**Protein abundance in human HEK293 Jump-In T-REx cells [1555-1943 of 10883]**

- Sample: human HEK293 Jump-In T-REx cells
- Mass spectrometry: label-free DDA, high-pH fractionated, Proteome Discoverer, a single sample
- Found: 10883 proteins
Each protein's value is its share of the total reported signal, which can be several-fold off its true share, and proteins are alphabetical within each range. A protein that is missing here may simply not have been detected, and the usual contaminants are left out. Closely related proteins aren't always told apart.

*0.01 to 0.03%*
gene,protein
AAMP,Angio-associated migratory cell protein
ABCB1,ATP-dependent translocase ABCB1
ACBD3,Golgi resident protein GCP60
ACTR10,Actin-related protein 10
ADISSP,Adipose-secreted signaling protein
AHCYL1,S-adenosylhomocysteine hydrolase-like protein 1
AKAP8L,A-kinase anchor protein 8-like
AMPD2,AMP deaminase 2
ANKHD1,Ankyrin repeat and KH domain-containing protein 1
ANLN,Anillin
APRT,Adenine phosphoribosyltransferase
ARIH1,E3 ubiquitin-protein ligase ARIH1
ARMC6,Armadillo repeat-containing protein 6
ATP2B1,Plasma membrane calcium-transporting ATPase 1
ATP6V0A1,V-type proton ATPase 116 kDa subunit a 1
BCAS2,Pre-mRNA-splicing factor SPF27
BICD2,Protein bicaudal D homolog 2
BPTF,Nucleosome-remodeling factor subunit BPTF
BUD23,18S rRNA (guanine-N(7))-methyltransferase
CAPNS1,Calpain small subunit 1
CBL,E3 ubiquitin-protein ligase CBL
CDC40,Pre-mRNA-processing factor 17
CDC42BPB,Serine/threonine-protein kinase MRCK beta
CDV3,Protein CDV3 homolog
CHID1,Chitinase domain-containing protein 1
CHMP4B,Charged multivesicular body protein 4b
CHUK,Inhibitor of nuclear factor kappa-B kinase subunit alpha
CLTA,Clathrin light chain A
CMPK1,UMP-CMP kinase
COA3,"Cytochrome c oxidase assembly factor 3 homolog, mitochondrial"
COMT,Catechol O-methyltransferase
CONT_sp,Gelsolin
COPS7B,COP9 signalosome complex subunit 7b
COPZ1,Coatomer subunit zeta-1
CORO7,Coronin-7
COX5A,"Cytochrome c oxidase subunit 5A, mitochondrial"
COX6A1,"Cytochrome c oxidase subunit 6A1, mitochondrial"
CSNK2A2,Casein kinase II subunit alpha'
CSTF1,Cleavage stimulation factor subunit 1
CSTF3,Cleavage stimulation factor subunit 3
CUL5,Cullin-5
CUL7,Cullin-7
CWF19L1,CWF19-like protein 1
DAP3,Small ribosomal subunit protein mS29
DCAF13,DDB1- and CUL4-associated factor 13
DDX10,Probable ATP-dependent RNA helicase DDX10
DENR,Density-regulated protein
DFFA,DNA fragmentation factor subunit alpha
DHFR,Dihydrofolate reductase
DHX57,Putative ATP-dependent RNA helicase DHX57
DHX8,ATP-dependent RNA helicase DHX8
DOCK9,Dedicator of cytokinesis protein 9
DPM1,Dolichol-phosphate mannosyltransferase subunit 1
DYNC1I2,Cytoplasmic dynein 1 intermediate chain 2
ECD,Protein ecdysoneless homolog
EGFR,Epidermal growth factor receptor
EIF1AX,"Eukaryotic translation initiation factor 1A, X-chromosomal"
EIF2B4,Translation initiation factor eIF2B subunit delta
EPS8,Epidermal growth factor receptor kinase substrate 8
EXOC1,Exocyst complex component 1
FAM3C,Protein FAM3C
FAM98A,Protein FAM98A
FAR1,Fatty acyl-CoA reductase 1
FKBP1A,Peptidyl-prolyl cis-trans isomerase FKBP1A
FYCO1,FYVE and coiled-coil domain-containing protein 1
GATAD2B,Transcriptional repressor p66-beta
GNA13,Guanine nucleotide-binding protein subunit alpha-13
GNG5,Guanine nucleotide-binding protein G(I)/G(S)/G(O) subunit gamma-5
GNPAT,Dihydroxyacetone phosphate acyltransferase
GNPNAT1,Glucosamine 6-phosphate N-acetyltransferase
GOLGA2,Golgin subfamily A member 2
GOLIM4,Golgi integral membrane protein 4
GPS1,COP9 signalosome complex subunit 1
GRPEL1,"GrpE protein homolog 1, mitochondrial"
GRWD1,Glutamate-rich WD repeat-containing protein 1
GTF3C4,General transcription factor 3C polypeptide 4
HNRNPH2,Heterogeneous nuclear ribonucleoprotein H2
HNRNPLL,Heterogeneous nuclear ribonucleoprotein L-like
IMP4,U3 small nucleolar ribonucleoprotein protein IMP4
INF2,Inverted formin-2
INPP5J,"Phosphatidylinositol 4,5-bisphosphate 5-phosphatase A"
INTS13,Integrator complex subunit 13
IQGAP2,Ras GTPase-activating-like protein IQGAP2
IRF2BP2,Interferon regulatory factor 2-binding protein 2
ITPA,Inosine triphosphate pyrophosphatase
ITPR3,"Inositol 1,4,5-trisphosphate-gated calcium channel ITPR3"
KIF22,Kinesin-like protein KIF22
KIFC1,Kinesin-like protein KIFC1
KLC2,Kinesin light chain 2
LARP4,La-related protein 4
LARP4B,La-related protein 4B
LARP7,La-related protein 7
LASP1,LIM and SH3 domain protein 1
LIG1,DNA ligase 1
LMCD1,LIM and cysteine-rich domains protein 1
LRPAP1,Alpha-2-macroglobulin receptor-associated protein
LUC7L3,Luc7-like protein 3
MANF,Mesencephalic astrocyte-derived neurotrophic factor
MAP2K2,Dual specificity mitogen-activated protein kinase kinase 2
MAZ,Myc-associated zinc finger protein
METAP1,Methionine aminopeptidase 1
METTL3,N(6)-adenosine-methyltransferase catalytic subunit METTL3
MMAB,Corrinoid adenosyltransferase MMAB
MRPL39,Large ribosomal subunit protein mL39
MRPS27,Small ribosomal subunit protein mS27
MRPS7,Small ribosomal subunit protein uS7m
MT-ATP8,ATP synthase F(0) complex subunit 8
MYO18A,Unconventional myosin-XVIIIa
NBN,Nibrin
NCEH1,Neutral cholesterol ester hydrolase 1
NCOR1,Nuclear receptor corepressor 1
NF1,Neurofibromin
NIBAN1,Protein Niban 1
NIBAN2,Protein Niban 2
NLN,"Neurolysin, mitochondrial"
NOB1,RNA-binding protein NOB1
NOL10,Nucleolar protein 10
NUCB2,Nucleobindin-2
NUP160,Nuclear pore complex protein Nup160
NUP188,Nucleoporin NUP188
NUP35,Nucleoporin NUP35
NUP50,Nuclear pore complex protein Nup50
NUP54,Nucleoporin p54
NUP88,Nuclear pore complex protein Nup88
NUTF2,Nuclear transport factor 2
PAIP1,Polyadenylate-binding protein-interacting protein 1
PAK4,Serine/threonine-protein kinase PAK 4
PALS2,Protein PALS2
PAPSS1,Bifunctional 3'-phosphoadenosine 5'-phosphosulfate synthase 1
PC,"Pyruvate carboxylase, mitochondrial"
PHAX,Phosphorylated adapter RNA export protein
PHF3,PHD finger protein 3
PI4KA,Phosphatidylinositol 4-kinase alpha
PIK3C3,Phosphatidylinositol 3-kinase catalytic subunit type 3
PM20D2,Xaa-Arg dipeptidase
PNO1,RNA-binding protein PNO1
PNPO,Pyridoxine-5'-phosphate oxidase
POLA2,DNA polymerase alpha subunit B
POLR1B,DNA-directed RNA polymerase I subunit RPA2
POLR1C,DNA-directed RNA polymerases I and III subunit RPAC1
POLR3A,DNA-directed RNA polymerase III subunit RPC1
PPP6R3,Serine/threonine-protein phosphatase 6 regulatory subunit 3
PRC1,Protein regulator of cytokinesis 1
PRKRA,Interferon-inducible double-stranded RNA-dependent protein kinase activator A
PSMD9,26S proteasome non-ATPase regulatory subunit 9
PSPH,Phosphoserine phosphatase
PTPA,Serine/threonine-protein phosphatase 2A activator
PUM1,Pumilio homolog 1
RAB21,Ras-related protein Rab-21
RAB5C,Ras-related protein Rab-5C
RABEP1,Rab GTPase-binding effector protein 1
RABGAP1,Rab GTPase-activating protein 1
RBM22,Pre-mRNA-splicing factor RBM22
RCN2,Reticulocalbin-2
RCOR1,REST corepressor 1
RDH11,Retinol dehydrogenase 11
RELCH,RAB11-binding protein RELCH
RPF2,Ribosome production factor 2 homolog
RPS6KA1,Ribosomal protein S6 kinase alpha-1
RPS6KA3,Ribosomal protein S6 kinase alpha-3
SACM1L,Phosphatidylinositol-3-phosphatase SAC1
SBF1,Myotubularin-related protein 5
SCO1,"Protein SCO1 homolog, mitochondrial"
SCYL1,N-terminal kinase-like protein
SEC23B,Protein transport protein Sec23B
SEC63,Translocation protein SEC63 homolog
SHMT1,"Serine hydroxymethyltransferase, cytosolic"
SLC25A10,Mitochondrial dicarboxylate carrier
SLC25A11,Mitochondrial 2-oxoglutarate/malate carrier protein
SLC25A24,Mitochondrial adenyl nucleotide antiporter SLC25A24
SLC4A1AP,Kanadaptin
SLFN11,Schlafen family member 11
SMAP,Small acidic protein
SMNDC1,Survival of motor neuron-related-splicing factor 30
SNX3,Sorting nexin-3
SNX5,Sorting nexin-5
SPART,Spartin
SPATS2L,SPATS2-like protein
SPCS2,Signal peptidase complex subunit 2
SPR,Sepiapterin reductase
SRSF5,Serine/arginine-rich splicing factor 5
SSBP1,"Single-stranded DNA-binding protein, mitochondrial"
STAMBP,STAM-binding protein
STK26,Serine/threonine-protein kinase 26
STT3A,Dolichyl-diphosphooligosaccharide--protein glycosyltransferase subunit STT3A
STX7,Syntaxin-7
SUPV3L1,"ATP-dependent RNA helicase SUPV3L1, mitochondrial"
TAF15,TATA-binding protein-associated factor 2N
TARS2,"Threonine--tRNA ligase, mitochondrial"
TBC1D4,TBC1 domain family member 4
TBRG4,FAST kinase domain-containing protein 4
TMED2,Transmembrane emp24 domain-containing protein 2
TMEM214,Transmembrane protein 214
TMEM43,Transmembrane protein 43
TNPO3,Transportin-3
TOR1AIP1,Torsin-1A-interacting protein 1
TRIP11,Thyroid receptor-interacting protein 11
TSNAX,Translin-associated protein X
UBE2L3,Ubiquitin-conjugating enzyme E2 L3
UBE2Z,Ubiquitin-conjugating enzyme E2 Z
UBL4A,Ubiquitin-like protein 4A
UBR2,E3 ubiquitin-protein ligase UBR2
UCHL3,Ubiquitin carboxyl-terminal hydrolase isozyme L3
UFD1,Ubiquitin recognition factor in ER-associated degradation protein 1
USP11,Ubiquitin carboxyl-terminal hydrolase 11
USP15,Ubiquitin carboxyl-terminal hydrolase 15
USP19,Ubiquitin carboxyl-terminal hydrolase 19
USP32,Ubiquitin carboxyl-terminal hydrolase 32
USP8,Ubiquitin carboxyl-terminal hydrolase 8
VPS51,Vacuolar protein sorting-associated protein 51 homolog
WDR3,WD repeat-containing protein 3
WDR43,WD repeat-containing protein 43
WDR46,WD repeat-containing protein 46
WDR70,WD repeat-containing protein 70
WDR82,WD repeat-containing protein 82
WNK1,Serine/threonine-protein kinase WNK1
XAB2,Pre-mRNA-splicing factor SYF1
XPOT,Exportin-T
XRN1,5'-3' exoribonuclease 1
YARS2,"Tyrosine--tRNA ligase, mitochondrial"
YTHDC1,YTH domain-containing protein 1
ZC3H11A,Zinc finger CCCH domain-containing protein 11A
ZNF512,Zinc finger protein 512
ZW10,Centromere/kinetochore protein zw10 homolog

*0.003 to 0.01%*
gene name,protein name
AATF,Protein AATF
ACOX1,Peroxisomal acyl-coenzyme A oxidase 1
ACSL4,Long-chain-fatty-acid--CoA ligase 4
ADPRS,ADP-ribosylhydrolase ARH3
ADRM1,Proteasomal ubiquitin receptor ADRM1
AK3,"GTP:AMP phosphotransferase AK3, mitochondrial"
ALDH1A2,Retinal dehydrogenase 2
ALDH5A1,"Succinate-semialdehyde dehydrogenase, mitochondrial"
ANK2,Ankyrin-2
ANXA1,Annexin A1
AP3M1,AP-3 complex subunit mu-1
APMAP,Adipocyte plasma membrane-associated protein
ARHGAP5,Rho GTPase-activating protein 5
ARHGEF18,Rho guanine nucleotide exchange factor 18
ARL3,ADP-ribosylation factor-like protein 3
ASPH,Aspartyl/asparaginyl beta-hydroxylase
ATP6V1D,V-type proton ATPase subunit D
ATXN2,Ataxin-2
BAX,Apoptosis regulator BAX
CD2BP2,CD2 antigen cytoplasmic tail-binding protein 2
CDC27,Cell division cycle protein 27 homolog
CDK5,Cyclin-dependent kinase 5
CDK6,Cyclin-dependent kinase 6
CELF1,CUGBP Elav-like family member 1
CHAF1A,Chromatin assembly factor 1 subunit A
CHAMP1,Chromosome alignment-maintaining phosphoprotein 1
CMAS,N-acylneuraminate cytidylyltransferase
CPSF7,Cleavage and polyadenylation specificity factor subunit 7
CREBBP,CREB-binding protein
CTBP2,C-terminal-binding protein 2
CTPS2,CTP synthase 2
CYB5R1,NADH-cytochrome b5 reductase 1
CYC1,"Cytochrome c1, heme protein, mitochondrial"
DCUN1D5,DCN1-like protein 5
DDX52,Probable ATP-dependent RNA helicase DDX52
DNAAF5,Dynein axonemal assembly factor 5
DNAJC13,DnaJ homolog subfamily C member 13
EEF1A2,Elongation factor 1-alpha 2
EHD1,EH domain-containing protein 1
EIF2B2,Translation initiation factor eIF2B subunit beta
EIF6,Eukaryotic translation initiation factor 6
ENSA,Alpha-endosulfine
EPHA2,Ephrin type-A receptor 2
ERCC6L,DNA excision repair protein ERCC-6-like
ERLIN2,Erlin-2
ESYT2,Extended synaptotagmin-2
EXOC3,Exocyst complex component 3
FAF2,FAS-associated factor 2
FECH,"Ferrochelatase, mitochondrial"
G3BP2,Ras GTPase-activating protein-binding protein 2
GABPA,GA-binding protein alpha chain
GIT1,ARF GTPase-activating protein GIT1
GMPPB,Mannose-1-phosphate guanylyltransferase catalytic subunit beta
GMPR2,GMP reductase 2
GNAS,Guanine nucleotide-binding protein G(s) subunit alpha isoforms XLas
GNB2,Guanine nucleotide-binding protein G(I)/G(S)/G(T) subunit beta-2
GTF3C2,General transcription factor 3C polypeptide 2
GTPBP1,GTP-binding protein 1
HDDC2,5'-deoxynucleotidase HDDC2
HEXIM1,Protein HEXIM1
HIBADH,"3-hydroxyisobutyrate dehydrogenase, mitochondrial"
HIP1R,Huntingtin-interacting protein 1-related protein
HSPB1,Heat shock protein beta-1
HTT,Huntingtin
IPO8,Importin-8
ITGA6,Integrin alpha-6
IVD,"Isovaleryl-CoA dehydrogenase, mitochondrial"
KCTD12,BTB/POZ domain-containing protein KCTD12
KIF14,Kinesin-like protein KIF14
KIF15,Kinesin-like protein KIF15
KIF2C,Kinesin-like protein KIF2C
LAMP2,Lysosome-associated membrane glycoprotein 2
LEMD3,Inner nuclear membrane protein Man1
LLGL1,Lethal(2) giant larvae protein homolog 1
LPP,Lipoma-preferred partner
LRRFIP1,Leucine-rich repeat flightless-interacting protein 1
LTN1,E3 ubiquitin-protein ligase listerin
LUZP1,Leucine zipper protein 1
MAP1S,Microtubule-associated protein 1S
MAP7D1,MAP7 domain-containing protein 1
MAPRE2,Microtubule-associated protein RP/EB family member 2
MARK2,Serine/threonine-protein kinase MARK2
MAVS,Mitochondrial antiviral-signaling protein
MED1,Mediator of RNA polymerase II transcription subunit 1
MPHOSPH10,U3 small nucleolar ribonucleoprotein protein MPP10
MRPL22,Large ribosomal subunit protein uL22m
MRPL3,Large ribosomal subunit protein uL3m
MRPL38,Large ribosomal subunit protein mL38
MRPL9,Large ribosomal subunit protein bL9m
MRPS5,Small ribosomal subunit protein uS5m
MTCH2,Mitochondrial carrier homolog 2
MTR,Methionine synthase
MTX1,Metaxin-1
NAPG,Gamma-soluble NSF attachment protein
NDUFB11,"NADH dehydrogenase [ubiquinone] 1 beta subcomplex subunit 11, mitochondrial"
NIT2,Omega-amidase NIT2
NOC4L,Nucleolar complex protein 4 homolog
NT5C2,Cytosolic purine 5'-nucleotidase
NTPCR,Cancer-related nucleoside-triphosphatase
NUP37,Nucleoporin Nup37
NUP85,Nuclear pore complex protein Nup85
OTUB2,Ubiquitin thioesterase OTUB2
PAPOLA,Poly(A) polymerase alpha
PCYOX1,Prenylcysteine oxidase 1
PELO,Protein pelota homolog
PIK3C2A,Phosphatidylinositol 4-phosphate 3-kinase C2 domain-containing subunit alpha
PKP2,Plakophilin-2
PNISR,Arginine/serine-rich protein PNISR
POLDIP2,Polymerase delta-interacting protein 2
PPME1,Protein phosphatase methylesterase 1
PPT1,Palmitoyl-protein thioesterase 1
PRIM1,DNA primase small subunit
PRKAA1,5'-AMP-activated protein kinase catalytic subunit alpha-1
PRRC2B,Protein PRRC2B
PSMF1,Proteasome inhibitor PI31 subunit
PTPN1,Tyrosine-protein phosphatase non-receptor type 1
PTPN23,Tyrosine-protein phosphatase non-receptor type 23
RABL6,Rab-like protein 6
RAD23A,UV excision repair protein RAD23 homolog A
RAP1GDS1,Rap1 GTPase-GDP dissociation stimulator 1
RBBP6,E3 ubiquitin-protein ligase RBBP6
RBM15,RNA-binding protein 15
RBM27,RNA-binding protein 27
RIOX1,Ribosomal oxygenase 1
RNF25,E3 ubiquitin-protein ligase RNF25
RPL36A,Large ribosomal subunit protein eL42
RPS21,Small ribosomal subunit protein eS21
RPS29,Small ribosomal subunit protein uS14
RUFY1,RUN and FYVE domain-containing protein 1
SAP30BP,SAP30-binding protein
SAR1A,Small COPII coat GTPase SAR1A
SCML2,Sex comb on midleg-like protein 2
SEC24A,Protein transport protein Sec24A
SEH1L,Nucleoporin SEH1
SELENBP1,Methanethiol oxidase
SERPINB1,Leukocyte elastase inhibitor
SH3GLB1,Endophilin-B1
SIPA1L1,Signal-induced proliferation-associated 1-like protein 1
SLC1A5,Neutral amino acid transporter B(0)
SMARCD2,SWI/SNF-related matrix-associated actin-dependent regulator of chromatin subfamily D member 2
SMPD4,Sphingomyelin phosphodiesterase 4
SNX9,Sorting nexin-9
STXBP1,Syntaxin-binding protein 1
SUZ12,Polycomb protein SUZ12
TASOR,Protein TASOR
TBC1D13,TBC1 domain family member 13
TK1,"Thymidine kinase, cytosolic"
TLE3,Transducin-like enhancer protein 3
TMF1,TATA element modulatory factor
TPD52L2,Tumor protein D54
TPMT,Thiopurine S-methyltransferase
TRMT1,tRNA (guanine(26)-N(2))-dimethyltransferase
TTC14,Tetratricopeptide repeat protein 14
TTF2,Transcription termination factor 2
TXNRD2,"Thioredoxin reductase 2, mitochondrial"
UBE4B,Ubiquitin conjugation factor E4 B
UBLCP1,Ubiquitin-like domain-containing CTD phosphatase 1
URB1,Nucleolar pre-ribosomal-associated protein 1
VAPB,Vesicle-associated membrane protein-associated protein B/C
VPS33B,Vacuolar protein sorting-associated protein 33B
WDR75,WD repeat-containing protein 75
YKT6,Synaptobrevin homolog YKT6
YME1L1,ATP-dependent zinc metalloprotease YME1L1
ZC3H4,Zinc finger CCCH domain-containing protein 4
ZYX,Zyxin